yigB, 5-amino-6-(5-phospho-D-ribitylamino)uracil phosphatase YigB, Escherichia coli

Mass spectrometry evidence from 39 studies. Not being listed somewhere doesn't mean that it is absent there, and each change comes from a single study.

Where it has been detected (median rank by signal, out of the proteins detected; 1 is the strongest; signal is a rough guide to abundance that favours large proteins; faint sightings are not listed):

* cultured cells (Escherichia coli with Piromyces finnis)  #900 of 1600 (1 study)
* cultured cells (Escherichia coli with Escherichia virus T7)  #1200 of 2700 (1 study)
* cultured cells  #1100 of 2000 (33 studies, middle half 970 to 1200)
* biofilm  #1400 of 2400 (1 study)
* cultured cells (Escherichia coli with Escherichia phage hildybeyeler)  #1500 of 2400 (1 study)

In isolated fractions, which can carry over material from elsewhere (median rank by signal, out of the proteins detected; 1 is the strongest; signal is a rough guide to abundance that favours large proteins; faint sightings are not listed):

* cultured cells, soluble high molecular weight fraction  #460 of 1800 (1 study)
* cultured cells, protein aggregates  #600 of 2400 (1 study)

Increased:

* Escherichia coli W3110 Δrha cells carrying a rhamnose-inducible expression vector, grown in LB; periplasmic hGH production (DsbA signal peptide) vs empty vector: quantified only in DsbA-hGH (n=3)
* Escherichia coli K-12 cells growing in LB; 90 min outgrowth vs stationary phase (0 min): 13× (n=2)
* Escherichia coli K-12 MG1655 cells grown in Gutnick minimal medium and nitrogen-starved for 24 h; hfq deletion vs wild type: 1.7× (n=3)
* Escherichia coli ATCC 25922 grown to early stationary phase in Mueller-Hinton broth; nitroxoline-resistant mutant M10 vs wild type: 1.7× (n=4)
* Escherichia coli BLR(DE3) cells grown in Luria Bertani broth; stationary phase (22 h) vs exponential phase (3 h): 3.4× (n=5)

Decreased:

* Escherichia coli K-12 MG1655 cells grown in Gutnick minimal medium and nitrogen-starved for 24 h; sdsR deletion vs wild type: 1.3× (n=3)